Title: CYB5D2 (Neuferricin) in Homo sapiens

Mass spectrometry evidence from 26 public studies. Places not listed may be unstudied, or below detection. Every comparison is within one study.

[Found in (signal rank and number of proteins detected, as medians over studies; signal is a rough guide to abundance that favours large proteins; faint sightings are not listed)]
pheochromocytoma cells  #2000 of 3600 (1 study)
differentiated neural progenitor cells  #3800 of 5900 (1 study)
OV231 cells  #4500 of 7200 (1 study)
HEK293 cells  #4700 of 7800 (2 studies, 4300 to 5200)
OVCAR-3 cells  #4900 of 7300 (1 study)
HEK293T cells  #6000 of 8700 (2 studies, 5200 to 6800)
iPSC-derived cardiomyocytes  #7600 of 11000 (1 study)

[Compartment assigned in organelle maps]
endoplasmic reticulum (UniProt gives secreted)  SGBS adipocytes, iNeurons

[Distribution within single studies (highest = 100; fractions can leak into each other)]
ALL-PO cells 100, SEM cells 94, KARPAS-45 cells 80, COG-LL-332h cells 73, down to NALL-1 cells 20

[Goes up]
auxin-induced UPF1 depletion (12 h) vs DMSO, in human HCT116 cells with auxin-inducible degron-tagged UPF1: 1.6-fold (n=3)
narciclasine (24 h) vs DMSO, in human HMC3 microglial cells: 2-fold (n=3)
Torin2 (24 h) vs DMSO, in human HMC3 microglial cells: 1.8-fold (n=3)
RSL3 vs vehicle (DMSO), in human HT-1080 fibrosarcoma cells: 1.5-fold (n=3)
replicative senescent vs proliferative, in NP-40-insoluble fraction of human IMR90 lung fibroblasts: 1.8-fold (n=4)
replicative senescent vs proliferative, both ATP-supplemented, in NP-40-soluble fraction of human IMR90 lung fibroblasts: 1.9-fold (n=4)
Inflachromene (5 days) vs untreated, in proliferative early-passage human IMR90 lung fibroblasts: 2.4-fold (n=3)
day 1 vs day 0 of neuronal differentiation, in H9 human embryonic stem cells differentiating into induced neurons by NGN2 induction: 2.1-fold (n=2)
day 2 vs day 0 of neuronal differentiation, in H9 human embryonic stem cells differentiating into induced neurons by NGN2 induction: 3.1-fold (n=2)
day 4 vs day 0 of neuronal differentiation, in H9 human embryonic stem cells differentiating into induced neurons by NGN2 induction: 2.1-fold (n=2)
day 6 vs day 0 of neuronal differentiation, in H9 human embryonic stem cells differentiating into induced neurons by NGN2 induction: 2.9-fold (n=2); this study has 3 more such comparisons
day 7 of neuronal induction vs undifferentiated iPSCs, in human iPSC-derived cells carrying doxycycline-inducible NGN2, cultured feeder-free: quantified only in Day 7 neurons (n=3)
day 3 of neuronal differentiation vs undifferentiated iPSCs, in human KOLF2.1J iPSCs differentiated into neurons in culture: 2.7-fold (n=5)
day 7 of neuronal differentiation vs undifferentiated iPSCs, in human KOLF2.1J iPSCs differentiated into neurons in culture: 4.1-fold (n=5)
day 10 of neuronal differentiation vs undifferentiated iPSCs, in human KOLF2.1J iPSCs differentiated into neurons in culture: 3.7-fold (n=5)
day 14 of neuronal differentiation vs undifferentiated iPSCs, in human KOLF2.1J iPSCs differentiated into neurons in culture: 3.8-fold (n=5); this study has 2 more such comparisons
10 µM TBBPS vs DMSO (4 days), in in vitro differentiated human SGBS adipocytes: 1.7-fold (n=4)
10 µM TBBPS vs DMSO (8 days), in in vitro differentiated human SGBS adipocytes: 1.7-fold (n=4)
differentiation for 10 days vs undifferentiated, wild type, in human SH-SY5Y neuroblastoma cells: 1.7-fold (n=3)

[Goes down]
hypoxia (1% O2, 1 week) vs normoxia (21% O2), in human HEK293 wild-type cells: 2-fold (n=3)
iPSC 201B7 vs parental dermal fibroblasts, in human induced pluripotent stem cells 201B7 vs human dermal fibroblasts HDF1388 in culture: 6.1-fold (n=3)
compound T (48 h) vs DMSO, in human LNCaP cells: 1.8-fold (n=3)
acidic pH 6.4 vs pH 7.4, both in hypoxia, in human SW1222 colorectal cancer cells: 2.4-fold (n=3)

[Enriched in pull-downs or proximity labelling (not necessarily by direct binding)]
with hydroxylamine vs without hydroxylamine, in acyl-biotin exchange pull-downs from human HEK293T cells: quantified only in with hydroxylamine (n=2)
alk-16 labelling vs DMSO, both hydroxylamine eluted, in click chemistry streptavidin pull-downs (hydroxylamine eluted) from human HEK293T cells: quantified only in alk-16 (n=3)
GPER1-APEX2 proximity labelling vs APEX2-NES control, in streptavidin pull-downs of biotinylated proteins from human HEK293T cells transiently expressing APEX2 fusion proteins: quantified only in GPER1-APEX2 (n=3)
GPER1-APEX2 with estradiol vs APEX2-NES control, in streptavidin pull-downs of biotinylated proteins from human HEK293T cells transiently expressing APEX2 fusion proteins: quantified only in GPER1-APEX2 + E2 (n=3)
EMC1-myc (Bpa variants) pull-down vs empty vector control, in anti-myc pull-downs from human HEK293T cells: quantified only in EMC1-myc Bpa (n=4)